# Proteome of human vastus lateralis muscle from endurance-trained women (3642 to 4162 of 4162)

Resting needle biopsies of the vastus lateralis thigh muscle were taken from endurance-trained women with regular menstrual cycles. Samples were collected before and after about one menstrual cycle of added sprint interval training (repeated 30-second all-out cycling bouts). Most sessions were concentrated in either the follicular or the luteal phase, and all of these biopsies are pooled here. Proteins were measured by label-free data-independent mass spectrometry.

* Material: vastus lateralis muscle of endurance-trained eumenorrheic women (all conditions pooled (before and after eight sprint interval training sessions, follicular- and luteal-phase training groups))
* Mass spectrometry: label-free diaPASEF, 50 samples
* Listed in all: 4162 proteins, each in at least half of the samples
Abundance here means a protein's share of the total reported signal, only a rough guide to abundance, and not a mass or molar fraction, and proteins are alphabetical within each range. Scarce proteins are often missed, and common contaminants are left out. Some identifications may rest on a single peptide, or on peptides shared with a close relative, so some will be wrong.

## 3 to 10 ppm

| Gene | Protein |
| --- | --- |
| AAK1 | AP2-associated protein kinase 1 |
| AASS | Alpha-aminoadipic semialdehyde synthase, mitochondrial |
| ABRA | Actin-binding Rho-activating protein |
| ACOX2 | Peroxisomal acyl-coenzyme A oxidase 2 |
| ACP2 | Lysosomal acid phosphatase |
| ADCK5 | Uncharacterized aarF domain-containing protein kinase 5 |
| AGFG1 | Arf-GAP domain and FG repeat-containing protein 1 |
| AK6 | Adenylate kinase isoenzyme 6 |
| AKAP6 | A-kinase anchor protein 6 |
| AKAP8 | A-kinase anchor protein 8 |
| AKTIP | AKT-interacting protein |
| ALKBH7 | Alpha-ketoglutarate-dependent dioxygenase alkB homolog 7, mitochondrial |
| AMY1B/AMY1C/AMY1A | Alpha-amylase 1B |
| ANKFY1 | Rabankyrin-5 |
| ANKRD23 | Ankyrin repeat domain-containing protein 23 |
| ANKRD28 | Serine/threonine-protein phosphatase 6 regulatory ankyrin repeat subunit A |
| ARFGEF2 | Brefeldin A-inhibited guanine nucleotide-exchange protein 2 |
| ARHGEF12 | Rho guanine nucleotide exchange factor 12 |
| ARK2C | E3 ubiquitin-protein ligase ARK2C |
| ARMC10 | Armadillo repeat-containing protein 10 |
| ARMCX2 | Armadillo repeat-containing X-linked protein 2 |
| ARPC1B | Actin-related protein 2/3 complex subunit 1B |
| ARSA | Arylsulfatase A |
| ARVCF | Splicing regulator ARVCF |
| ASB10 | Ankyrin repeat and SOCS box protein 10 |
| ASB11 | Ankyrin repeat and SOCS box protein 11 |
| ATP2A3 | Sarcoplasmic/endoplasmic reticulum calcium ATPase 3 |
| ATP2B2 | Plasma membrane calcium-transporting ATPase 2 |
| ATXN2L | Ataxin-2-like protein |
| BAG1 | BAG family molecular chaperone regulator 1 |
| BCCIP | BRCA2 and CDKN1A-interacting protein |
| BIRC6 | Dual E2 ubiquitin-conjugating enzyme/E3 ubiquitin-protein ligase BIRC6 |
| BLTP3B | Bridge-like lipid transfer protein family member 3B |
| BORCS6 | BLOC-1-related complex subunit 6 |
| BTD | Biotinidase |
| BYSL | Bystin |
| C19orf25 | UPF0449 protein C19orf25 |
| C5AR2 | C5a anaphylatoxin chemotactic receptor 2 |
| C6orf120 | UPF0669 protein C6orf120 |
| C8A | Complement component C8 alpha chain |
| C8B | Complement component C8 beta chain |
| C8orf33 | UPF0488 protein C8orf33 |
| CALCOCO1 | Calcium-binding and coiled-coil domain-containing protein 1 |
| CALCOCO2 | Calcium-binding and coiled-coil domain-containing protein 2 |
| CALHM5 | Calcium homeostasis modulator protein 5 |
| CAMLG | Guided entry of tail-anchored proteins factor CAMLG |
| CAMP | Cathelicidin antimicrobial peptide |
| CCAR1 | Cell division cycle and apoptosis regulator protein 1 |
| CD248 | Endosialin |
| CD300LG | CMRF35-like molecule 9 |
| CD74 | HLA class II histocompatibility antigen gamma chain |
| CDC73 | Parafibromin |
| CDH15 | Cadherin-15 |
| CDK4 | Cyclin-dependent kinase 4 |
| CEACAM1 | Cell adhesion molecule CEACAM1 |
| CES5A | Carboxylesterase 5A |
| CHCHD4 | Mitochondrial intermembrane space import and assembly protein 40 |
| CHD4 | Chromodomain-helicase-DNA-binding protein 4 |
| CHMP4A | Charged multivesicular body protein 4a |
| CHRNB1 | Acetylcholine receptor subunit beta |
| CHTOP | Chromatin target of PRMT1 protein |
| CLCC1 | Chloride channel CLIC-like protein 1 |
| CNKSR1 | Connector enhancer of kinase suppressor of ras 1 |
| CNN2 | Calponin-2 |
| CNOT4 | CCR4-NOT transcription complex subunit 4 |
| COG2 | Conserved oligomeric Golgi complex subunit 2 |
| COG3 | Conserved oligomeric Golgi complex subunit 3 |
| COL8A1 | Collagen alpha-1(VIII) chain |
| COMMD9 | COMM domain-containing protein 9 |
| COPE | Coatomer subunit epsilon |
| COTL1 | Coactosin-like protein |
| CPEB3 | Cytoplasmic polyadenylation element-binding protein 3 |
| CPEB4 | Cytoplasmic polyadenylation element-binding protein 4 |
| CPSF6 | Cleavage and polyadenylation specificity factor subunit 6 |
| CREG1 | Protein CREG1 |
| CRELD1 | Protein disulfide isomerase CRELD1 |
| CSPG4 | Chondroitin sulfate proteoglycan 4 |
| CSTF2/CSTF2T | Cleavage stimulation factor subunit 2 |
| CTSA | Lysosomal protective protein |
| DAPK2 | Death-associated protein kinase 2 |
| DCLK1 | Serine/threonine-protein kinase DCLK1 |
| DDX39A | ATP-dependent RNA helicase DDX39A |
| DDX46 | Probable ATP-dependent RNA helicase DDX46 |
| DHX30 | ATP-dependent RNA helicase DHX30 |
| DHX36 | ATP-dependent DNA/RNA helicase DHX36 |
| DIP2B | Disco-interacting protein 2 homolog B |
| DKC1 | H/ACA ribonucleoprotein complex subunit DKC1 |
| DNAJC10 | DnaJ homolog subfamily C member 10 |
| DNAJC13 | DnaJ homolog subfamily C member 13 |
| DNAJC28 | DnaJ homolog subfamily C member 28 |
| DNAJC8 | DnaJ homolog subfamily C member 8 |
| DPH5 | Diphthine methyl ester synthase |
| DPT | Dermatopontin |
| DRAP1 | Dr1-associated corepressor |
| DUSP12 | Dual specificity protein phosphatase 12 |
| EIF2D | Eukaryotic translation initiation factor 2D |
| ELANE | Neutrophil elastase |
| ELP1 | Elongator complex protein 1 |
| EML6 | Echinoderm microtubule-associated protein-like 6 |
| ENG | Endoglin |
| EPB41L3 | Band 4.1-like protein 3 |
| EPS8 | Epidermal growth factor receptor kinase substrate 8 |
| ERAP2 | Endoplasmic reticulum aminopeptidase 2 |
| ESAM | Endothelial cell-selective adhesion molecule |
| ESRRA | Steroid hormone receptor ERR1 |
| FBXO22 | F-box only protein 22 |
| FERMT3 | Fermitin family homolog 3 |
| FIP1L1 | Pre-mRNA 3'-end-processing factor FIP1 |
| FKBP10 | Peptidyl-prolyl cis-trans isomerase FKBP10 |
| FKBP15 | FK506-binding protein 15 |
| FKBP9 | Peptidyl-prolyl cis-trans isomerase FKBP9 |
| FMOD | Fibromodulin |
| FNBP1L | Formin-binding protein 1-like |
| FREM2 | FRAS1-related extracellular matrix protein 2 |
| G0S2 | G0/G1 switch protein 2 |
| G6PD | Glucose-6-phosphate 1-dehydrogenase |
| GBA1 | Lysosomal acid glucosylceramidase |
| GID8 | Glucose-induced degradation protein 8 homolog |
| GIGYF2 | GRB10-interacting GYF protein 2 |
| GIMAP1 | GTPase IMAP family member 1 |
| GIT1 | ARF GTPase-activating protein GIT1 |
| GLDC | Glycine dehydrogenase (decarboxylating), mitochondrial |
| GLMN | Glomulin |
| GNAI1 | Guanine nucleotide-binding protein G(i) subunit alpha-1 |
| GNL1 | Guanine nucleotide-binding protein-like 1 |
| GNS | N-acetylglucosamine-6-sulfatase |
| GOLGA2 | Golgin subfamily A member 2 |
| GOLGA3 | Golgin subfamily A member 3 |
| GPC4 | Glypican-4 |
| GPKOW | G-patch domain and KOW motifs-containing protein |
| GSDMA | Gasdermin-A |
| GTF3C5 | General transcription factor 3C polypeptide 5 |
| GTPBP6 | Putative GTP-binding protein 6 |
| GUCY1B1 | Guanylate cyclase soluble subunit beta-1 |
| GXYLT1 | Glucoside xylosyltransferase 1 |
| HAL | Histidine ammonia-lyase |
| HCLS1 | Hematopoietic lineage cell-specific protein |
| HDAC4 | Histone deacetylase 4 |
| HEATR1 | HEAT repeat-containing protein 1 |
| HGS | Hepatocyte growth factor-regulated tyrosine kinase substrate |
| HMGCS1 | Hydroxymethylglutaryl-CoA synthase, cytoplasmic |
| HSD17B11 | Estradiol 17-beta-dehydrogenase 11 |
| HSPA14 | Heat shock 70 kDa protein 14 |
| HTD2 | Hydroxyacyl-thioester dehydratase type 2, mitochondrial |
| IFIT1 | Antiviral innate immune response effector IFIT1 |
| IGFBP5 | Insulin-like growth factor-binding protein 5 |
| IGHD | Immunoglobulin heavy constant delta |
| IGKV1-5 | Immunoglobulin kappa variable 1-5 |
| IGLV3-19 | Immunoglobulin lambda variable 3-19 |
| IL6ST | Interleukin-6 receptor subunit beta |
| IQGAP2 | Ras GTPase-activating-like protein IQGAP2 |
| ITGA2B | Integrin alpha-IIb |
| ITGB4 | Integrin beta-4 |
| JMJD7 | Bifunctional peptidase and (3S)-lysyl hydroxylase JMJD7 |
| KANK2 | KN motif and ankyrin repeat domain-containing protein 2 |
| KCNA7 | Potassium voltage-gated channel subfamily A member 7 |
| KCNQ5 | Potassium voltage-gated channel subfamily KQT member 5 |
| KDM3B | Lysine-specific demethylase 3B |
| KIAA1671 | Uncharacterized protein KIAA1671 |
| KLC2 | Kinesin light chain 2 |
| KLC4 | Kinesin light chain 4 |
| KLHL33 | Kelch-like protein 33 |
| LARP4 | La-related protein 4 |
| LBP | Lipopolysaccharide-binding protein |
| LGMN | Legumain |
| LIN7B | Protein lin-7 homolog B |
| LMF1 | Lipase maturation factor 1 |
| LRP1 | Prolow-density lipoprotein receptor-related protein 1 |
| LTN1 | E3 ubiquitin-protein ligase listerin |
| M6PR | Cation-dependent mannose-6-phosphate receptor |
| MAGED1 | Melanoma-associated antigen D1 |
| MAGED2 | Melanoma-associated antigen D2 |
| MAPK8 | Mitogen-activated protein kinase 8 |
| MARCKSL1 | MARCKS-related protein |
| MARK3 | MAP/microtubule affinity-regulating kinase 3 |
| MCM4 | DNA replication licensing factor MCM4 |
| MCM5 | DNA replication licensing factor MCM5 |
| MCM6 | DNA replication licensing factor MCM6 |
| MFSD3 | Major facilitator superfamily domain-containing protein 3 |
| MIA2 | Melanoma inhibitory activity protein 2 |
| MIA3 | Transport and Golgi organization protein 1 homolog |
| MIB2 | E3 ubiquitin-protein ligase MIB2 |
| MICALL1 | MICAL-like protein 1 |
| MIOS | GATOR2 complex protein MIOS |
| MOCS1 | Molybdenum cofactor biosynthesis protein 1 |
| MPDU1 | Mannose-P-dolichol utilization defect 1 protein |
| MPP7 | MAGUK p55 subfamily member 7 |
| MPRIP | Myosin phosphatase Rho-interacting protein |
| MRPL10 | Large ribosomal subunit protein uL10m |
| MRPL51 | Large ribosomal subunit protein mL51 |
| MRPL52 | Large ribosomal subunit protein mL52 |
| MTPAP | Poly(A) RNA polymerase, mitochondrial |
| MTX3 | Metaxin-3 |
| MXRA7 | Matrix-remodeling-associated protein 7 |
| MYBBP1A | Myb-binding protein 1A |
| MYL5 | Myosin light chain 5 |
| MYO1B | Unconventional myosin-Ib |
| MYO1D | Unconventional myosin-Id |
| MZT2B | Mitotic-spindle organizing protein 2B |
| NAA10 | N-alpha-acetyltransferase 10 |
| NCK1 | SH2/SH3 adapter protein NCK1 |
| NCSTN | Nicastrin |
| NDEL1/NDE1 | Nuclear distribution protein nudE-like 1 |
| NEDD4 | E3 ubiquitin-protein ligase NEDD4 |
| NELFB | Negative elongation factor B |
| NEURL2 | Neuralized-like protein 2 |
| NFKB1 | Nuclear factor NF-kappa-B p105 subunit |
| NHEJ1 | Non-homologous end-joining factor 1 |
| NOP2 | 28S rRNA (cytosine(4447)-C(5))-methyltransferase |
| NOSIP | Nitric oxide synthase-interacting protein |
| NPC2 | NPC intracellular cholesterol transporter 2 |
| NR3C1 | Glucocorticoid receptor |
| NUDCD1 | NudC domain-containing protein 1 |
| NUDCD3 | NudC domain-containing protein 3 |
| NUFIP2 | FMR1-interacting protein NUFIP2 |
| NUP107 | Nuclear pore complex protein Nup107 |
| NUP188 | Nucleoporin NUP188 |
| NUP35 | Nucleoporin NUP35 |
| NUP58 | Nucleoporin p58/p45 |
| ORC4 | Origin recognition complex subunit 4 |
| PACS1 | Phosphofurin acidic cluster sorting protein 1 |
| PALS1 | Protein PALS1 |
| PANX1 | Pannexin-1 |
| PATL1 | Protein PAT1 homolog 1 |
| PC | Pyruvate carboxylase, mitochondrial |
| PDPK1/PDPK2P | 3-phosphoinositide-dependent protein kinase 1 |
| PDS5B | Sister chromatid cohesion protein PDS5 homolog B |
| PDXDC2P/PDXDC1 | Putative pyridoxal-dependent decarboxylase domain-containing protein 2 |
| PEX14 | Peroxisomal membrane protein PEX14 |
| PEX19 | Peroxisomal biogenesis factor 19 |
| PFKP | ATP-dependent 6-phosphofructokinase, platelet type |
| PI4K2A | Phosphatidylinositol 4-kinase type 2-alpha |
| PIGR | Polymeric immunoglobulin receptor |
| PIGT | GPI-anchor transamidase component PIGT |
| PKP1 | Plakophilin-1 |
| PLAT | Tissue-type plasminogen activator |
| PLCB1 | 1-phosphatidylinositol 4,5-bisphosphate phosphodiesterase beta-1 |
| PLOD3 | Multifunctional procollagen lysine hydroxylase and glycosyltransferase LH3 |
| PLXNA2 | Plexin-A2 |
| PLXND1 | Plexin-D1 |
| PM20D2 | Xaa-Arg dipeptidase |
| PNPLA7 | Patatin-like phospholipase domain-containing protein 7 |
| POF1B | Protein POF1B |
| POLR2L | DNA-directed RNA polymerases I, II, and III subunit RPABC5 |
| POMGNT1 | Protein O-linked-mannose beta-1,2-N-acetylglucosaminyltransferase 1 |
| POSTN | Periostin |
| PPCDC | Phosphopantothenoylcysteine decarboxylase |
| PPM1G | Protein phosphatase 1G |
| PPM1J | Protein phosphatase 1J |
| PPP1R11 | E3 ubiquitin-protein ligase PPP1R11 |
| PPP1R27 | Protein phosphatase 1 regulatory subunit 27 |
| PPP1R3B | Protein phosphatase 1 regulatory subunit 3B |
| PPP1R3F | Protein phosphatase 1 regulatory subunit 3F |
| PPP6R1 | Serine/threonine-protein phosphatase 6 regulatory subunit 1 |
| PPP6R2 | Serine/threonine-protein phosphatase 6 regulatory subunit 2 |
| PRORP | Mitochondrial ribonuclease P catalytic subunit |
| PRRC2A | Protein PRRC2A |
| PRRC2C | Protein PRRC2C |
| PSMG2 | Proteasome assembly chaperone 2 |
| PTCD1 | Pentatricopeptide repeat-containing protein 1, mitochondrial |
| PTDSS2 | Phosphatidylserine synthase 2 |
| PTGIS | Prostacyclin synthase |
| PTP4A2/PTP4A1 | Protein tyrosine phosphatase type IVA 2 |
| PXDN | Peroxidasin homolog |
| PYCARD | Apoptosis-associated speck-like protein containing a CARD |
| RAB22A | Ras-related protein Rab-22A |
| RAB9B | Ras-related protein Rab-9B |
| RABL3 | Rab-like protein 3 |
| RAE1 | mRNA export factor RAE1 |
| RANBP2 | E3 SUMO-protein ligase RanBP2 |
| RAP2C | Ras-related protein Rap-2c |
| RAPSN | 43 kDa receptor-associated protein of the synapse |
| RBM38 | RNA-binding protein 38 |
| REEP1 | Receptor expression-enhancing protein 1 |
| RINT1 | RAD50-interacting protein 1 |
| RNF7 | RING-box protein 2 |
| RP2 | Protein XRP2 |
| RPL3 | Large ribosomal subunit protein uL3 |
| RRBP1 | Ribosome-binding protein 1 |
| RRP12 | RRP12-like protein |
| RRS1 | Ribosome biogenesis regulatory protein homolog |
| S100A14 | Protein S100-A14 |
| SAP30BP | SAP30-binding protein |
| SCAMP1 | Secretory carrier-associated membrane protein 1 |
| SCLY | Selenocysteine lyase |
| SCYL1 | N-terminal kinase-like protein |
| SEH1L | Nucleoporin SEH1 |
| SELENOO | Protein adenylyltransferase SelO, mitochondrial |
| SEPTIN8 | Septin-8 |
| SFN | 14-3-3 protein sigma |
| SLC36A2 | Proton-coupled amino acid transporter 2 |
| SLC3A2 | Amino acid transporter heavy chain SLC3A2 |
| SLC4A7 | Sodium bicarbonate cotransporter 3 |
| SMAD4 | Mothers against decapentaplegic homolog 4 |
| SMAP | Small acidic protein |
| SMC1A | Structural maintenance of chromosomes protein 1A |
| SMC3 | Structural maintenance of chromosomes protein 3 |
| SMCHD1 | Structural maintenance of chromosomes flexible hinge domain-containing protein 1 |
| SMCO1 | Single-pass membrane and coiled-coil domain-containing protein 1 |
| SMG1 | Serine/threonine-protein kinase SMG1 |
| SMS | Spermine synthase |
| SNW1 | SNW domain-containing protein 1 |
| SNX21 | Sorting nexin-21 |
| SON | Protein SON |
| SPARC | SPARC |
| SPTBN2 | Spectrin beta chain, non-erythrocytic 2 |
| SRR | Serine racemase |
| SRSF10 | Serine/arginine-rich splicing factor 10 |
| SRSF11 | Serine/arginine-rich splicing factor 11 |
| SYCP2L | Synaptonemal complex protein 2-like |
| TBC1D1 | TBC1 domain family member 1 |
| TGFB2 | Transforming growth factor beta-2 proprotein |
| THUMPD1 | THUMP domain-containing protein 1 |
| TIMM10B | Mitochondrial import inner membrane translocase subunit Tim10 B |
| TJAP1 | Tight junction-associated protein 1 |
| TMCC3 | Transmembrane and coiled-coil domain protein 3 |
| TMT1B | Thiol S-methyltransferase TMT1B |
| TNFAIP2 | Tumor necrosis factor alpha-induced protein 2 |
| TNPO3 | Transportin-3 |
| TOMM20 | Mitochondrial import receptor subunit TOM20 homolog |
| TP53BP1 | TP53-binding protein 1 |
| TRIM55 | Tripartite motif-containing protein 55 |
| TRMT112 | Multifunctional methyltransferase subunit TRM112-like protein |
| TTC27 | Tetratricopeptide repeat protein 27 |
| TTL | Tubulin--tyrosine ligase |
| TWF1 | Twinfilin-1 |
| UBE2Z | Ubiquitin-conjugating enzyme E2 Z |
| UBE4B | Ubiquitin conjugation factor E4 B |
| UBQLN4 | Ubiquilin-4 |
| UBR1 | E3 ubiquitin-protein ligase UBR1 |
| UBTF | Nucleolar transcription factor 1 |
| UBXN6 | UBX domain-containing protein 6 |
| UCP3 | Putative mitochondrial transporter UCP3 |
| UPF2 | Regulator of nonsense transcripts 2 |
| USP39 | Ubiquitin carboxyl-terminal hydrolase 39 |
| USP4 | Ubiquitin carboxyl-terminal hydrolase 4 |
| USP8 | Ubiquitin carboxyl-terminal hydrolase 8 |
| VARS2 | Valine--tRNA ligase, mitochondrial |
| VASP | Vasodilator-stimulated phosphoprotein |
| VPS33B | Vacuolar protein sorting-associated protein 33B |
| VPS39 | Vam6/Vps39-like protein |
| VWA5A | von Willebrand factor A domain-containing protein 5A |
| WDR3 | WD repeat-containing protein 3 |
| WDR37 | WD repeat-containing protein 37 |
| WDR47 | WD repeat-containing protein 47 |
| WDR5 | WD repeat-containing protein 5 |
| WDR6 | tRNA (34-2'-O)-methyltransferase regulator WDR6 |
| WDR62 | WD repeat-containing protein 62 |
| XPO5 | Exportin-5 |
| XPOT | Exportin-T |
| YIPF5 | Protein YIPF5 |
| ZBTB20 | Zinc finger and BTB domain-containing protein 20 |
| ZC3H7B | Zinc finger CCCH domain-containing protein 7B |

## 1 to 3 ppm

| Gene | Name |
| --- | --- |
| A2ML1 | Alpha-2-macroglobulin-like protein 1 |
| ABHD12 | Lysophosphatidylserine lipase ABHD12 |
| ACAT2 | Acetyl-CoA acetyltransferase, cytosolic |
| ADPGK | ADP-dependent glucokinase |
| ALPK2 | Alpha-protein kinase 2 |
| ALPP/ALPG | Alkaline phosphatase, placental type |
| ANGPTL2 | Angiopoietin-related protein 2 |
| ANKRD13D/ANKRD13A | Ankyrin repeat domain-containing protein 13D |
| AP3M1 | AP-3 complex subunit mu-1 |
| AP3S1 | AP-3 complex subunit sigma-1 |
| AP4B1 | AP-4 complex subunit beta-1 |
| AP4E1 | AP-4 complex subunit epsilon-1 |
| ARHGEF11 | Rho guanine nucleotide exchange factor 11 |
| ARK2N | Protein ARK2N |
| ARL5A | ADP-ribosylation factor-like protein 5A |
| ASMTL | Probable bifunctional dTTP/UTP pyrophosphatase/methyltransferase protein |
| BASP1 | Brain acid soluble protein 1 |
| BCR | Breakpoint cluster region protein |
| BOD1 | Biorientation of chromosomes in cell division protein 1 |
| C7 | Complement component C7 |
| CAB39L | Calcium-binding protein 39-like |
| CBX5 | Chromobox protein homolog 5 |
| CCNDBP1 | Cyclin-D1-binding protein 1 |
| CD2BP2 | CD2 antigen cytoplasmic tail-binding protein 2 |
| CDKN2AIP | CDKN2A-interacting protein |
| CHRNG | Acetylcholine receptor subunit gamma |
| CLPTM1L | Lipid scramblase CLPTM1L |
| CMTR1 | Cap-specific mRNA (nucleoside-2'-O-)-methyltransferase 1 |
| CNST | Consortin |
| COBLL1 | Cordon-bleu protein-like 1 |
| COMMD7 | COMM domain-containing protein 7 |
| COPS9 | COP9 signalosome complex subunit 9 |
| CPA4 | Carboxypeptidase A4 |
| CPS1 | Carbamoyl-phosphate synthase [ammonia], mitochondrial |
| CSTF3 | Cleavage stimulation factor subunit 3 |
| CUL4B | Cullin-4B |
| DDX43 | Probable ATP-dependent RNA helicase DDX43 |
| DERL1 | Derlin-1 |
| DHX16 | Pre-mRNA-splicing factor ATP-dependent RNA helicase DHX16 |
| DPAGT1 | UDP-N-acetylglucosamine--dolichyl-phosphate N-acetylglucosaminephosphotransferase |
| DYNLL1 | Dynein light chain 1, cytoplasmic |
| ELMO2 | Engulfment and cell motility protein 2 |
| EVPL | Envoplakin |
| EXD2 | Exonuclease 3'-5' domain-containing protein 2 |
| EXOC1 | Exocyst complex component 1 |
| EXOSC5 | Exosome complex component RRP46 |
| FEM1A | Protein fem-1 homolog A |
| FIG4 | Polyphosphoinositide phosphatase |
| GGACT | Gamma-glutamylaminecyclotransferase |
| GM2A | Ganglioside GM2 activator |
| GON7 | EKC/KEOPS complex subunit GON7 |
| GP1BA | Platelet glycoprotein Ib alpha chain |
| GPNMB | Transmembrane glycoprotein NMB |
| GTF2F1 | General transcription factor IIF subunit 1 |
| GTF3C3 | General transcription factor 3C polypeptide 3 |
| GUCY1A1 | Guanylate cyclase soluble subunit alpha-1 |
| GYPA | Glycophorin-A |
| GYPC | Glycophorin-C |
| HTR3E | 5-hydroxytryptamine receptor 3E |
| HTT | Huntingtin |
| ICAM2 | Intercellular adhesion molecule 2 |
| IFFO1 | Non-homologous end joining factor IFFO1 |
| IGLV2-14 | Immunoglobulin lambda variable 2-14 |
| INF2 | Inverted formin-2 |
| INTS4 | Integrator complex subunit 4 |
| KCMF1 | E3 ubiquitin-protein ligase KCMF1 |
| KCTD19 | BTB/POZ domain-containing protein KCTD19 |
| KPNA5 | Importin subunit alpha-6 |
| LIAS | Lipoyl synthase, mitochondrial |
| LRBA | Lipopolysaccharide-responsive and beige-like anchor protein |
| LTBP1 | Latent-transforming growth factor beta-binding protein 1 |
| LYSMD2 | LysM and putative peptidoglycan-binding domain-containing protein 2 |
| MAP1A | Microtubule-associated protein 1A |
| MBOAT7 | Membrane-bound acylglycerophosphatidylinositol O-acyltransferase MBOAT7 |
| MGST1 | Microsomal glutathione S-transferase 1 |
| MICU3 | Calcium uptake protein 3, mitochondrial |
| MID1IP1 | Mid1-interacting protein 1 |
| MLST8 | Target of rapamycin complex subunit LST8 |
| MNDA | Myeloid cell nuclear differentiation antigen |
| MRM3 | rRNA methyltransferase 3, mitochondrial |
| MRPL30 | Large ribosomal subunit protein uL30m |
| MRPL32 | Large ribosomal subunit protein bL32m |
| MTA2 | Metastasis-associated protein MTA2 |
| MTMR14 | Phosphatidylinositol-3,5-bisphosphate 3-phosphatase MTMR14 |
| NCAM1 | Neural cell adhesion molecule 1 |
| NFXL1 | NF-X1-type zinc finger protein NFXL1 |
| NHP2 | H/ACA ribonucleoprotein complex subunit 2 |
| NQO1 | NAD(P)H dehydrogenase [quinone] 1 |
| NSUN5 | 28S rRNA (cytosine-C(5))-methyltransferase |
| NUCB2 | Nucleobindin-2 |
| NUCKS1 | Nuclear ubiquitous casein and cyclin-dependent kinase substrate 1 |
| OCIAD2 | OCIA domain-containing protein 2 |
| P3H1 | Prolyl 3-hydroxylase 1 |
| PARP10 | Protein mono-ADP-ribosyltransferase PARP10 |
| PDCD11 | Protein RRP5 homolog |
| PDGFRB | Platelet-derived growth factor receptor beta |
| PKP3 | Plakophilin-3 |
| PLPP1 | Phospholipid phosphatase 1 |
| POGLUT3 | Protein O-glucosyltransferase 3 |
| POLB | DNA polymerase beta |
| POLR2I | DNA-directed RNA polymerase II subunit RPB9 |
| PRCC | Proline-rich protein PRCC |
| PSMG4 | Proteasome assembly chaperone 4 |
| PXMP4 | Peroxisomal membrane protein 4 |
| RAB2B | Ras-related protein Rab-2B |
| RAB3A | Ras-related protein Rab-3A |
| RARS2 | Probable arginine--tRNA ligase, mitochondrial |
| RBM25 | RNA-binding protein 25 |
| RGCC | Regulator of cell cycle RGCC |
| RILPL1 | RILP-like protein 1 |
| RIN1 | Ras and Rab interactor 1 |
| RPL37A | Large ribosomal subunit protein eL43 |
| RSC1A1 | Regulatory solute carrier protein family 1 member 1 |
| RUFY3 | Protein RUFY3 |
| S100B | Protein S100-B |
| SAP18 | Histone deacetylase complex subunit SAP18 |
| SDF2 | Stromal cell-derived factor 2 |
| SEPHS2 | Selenide, water dikinase 2 |
| SEPTIN6 | Septin-6 |
| SF3B4 | Splicing factor 3B subunit 4 |
| SHBG | Sex hormone-binding globulin |
| SLC1A3 | Excitatory amino acid transporter 1 |
| SMIM13 | Small integral membrane protein 13 |
| SMUG1 | Single-strand selective monofunctional uracil DNA glycosylase |
| SRRM1 | Serine/arginine repetitive matrix protein 1 |
| STAB1 | Stabilin-1 |
| STAG1 | Cohesin subunit SA-1 |
| STX5 | Syntaxin-5 |
| TBX15 | T-box transcription factor TBX15 |
| TGFBRAP1 | Transforming growth factor-beta receptor-associated protein 1 |
| TMEM161A | Transmembrane protein 161A |
| TMSB10 | Thymosin beta-10 |
| TOMM5 | Mitochondrial import receptor subunit TOM5 homolog |
| TRAPPC9 | Trafficking protein particle complex subunit 9 |
| TRMT1L | tRNA (guanine(27)-N(2))-dimethyltransferase |
| TSPAN7 | Tetraspanin-7 |
| TTC7B | Tetratricopeptide repeat protein 7B |
| URGCP | Up-regulator of cell proliferation |
| USP25 | Ubiquitin carboxyl-terminal hydrolase 25 |
| VPS11 | Vacuolar protein sorting-associated protein 11 homolog |
| VPS26B | Vacuolar protein sorting-associated protein 26B |
| VRK3 | Serine/threonine-protein kinase VRK3 |
| WDR64 | WD repeat-containing protein 64 |
| WDSUB1 | WD repeat, SAM and U-box domain-containing protein 1 |
| ZNFX1 | NFX1-type zinc finger-containing protein 1 |
| ZZEF1 | Zinc finger ZZ-type and EF-hand domain-containing protein 1 |

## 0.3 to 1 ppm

| Gene | Description |
| --- | --- |
| ATG12 | Ubiquitin-like protein ATG12 |
| CDK2 | Cyclin-dependent kinase 2 |
| COMMD4 | COMM domain-containing protein 4 |
| DHX32 | Putative pre-mRNA-splicing factor ATP-dependent RNA helicase DHX32 |
| F8A1 | 40-kDa huntingtin-associated protein |
| HMGN5 | High mobility group nucleosome-binding domain-containing protein 5 |
| IFIT5 | Interferon-induced protein with tetratricopeptide repeats 5 |
| IGHV1-18 | Immunoglobulin heavy variable 1-18 |
| MASP1 | Mannan-binding lectin serine protease 1 |
| MMP9 | Matrix metalloproteinase-9 |
| MYO1F | Unconventional myosin-If |
| NUP153 | Nuclear pore complex protein Nup153 |
| RASAL1 | RasGAP-activating-like protein 1 |
| SF3A2 | Splicing factor 3A subunit 2 |
| SMG8 | Nonsense-mediated mRNA decay factor SMG8 |
| TMEM209 | Transmembrane protein 209 |
| TNIK | TRAF2 and NCK-interacting protein kinase |
| ZBTB2 | Zinc finger and BTB domain-containing protein 2 |
| ZFR | Zinc finger RNA-binding protein |
| ZNF330 | Zinc finger protein 330 |

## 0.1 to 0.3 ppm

| Gene name | Description |
| --- | --- |
| ERLEC1 | Endoplasmic reticulum lectin 1 |
| PIK3C2B | Phosphatidylinositol 4-phosphate 3-kinase C2 domain-containing subunit beta |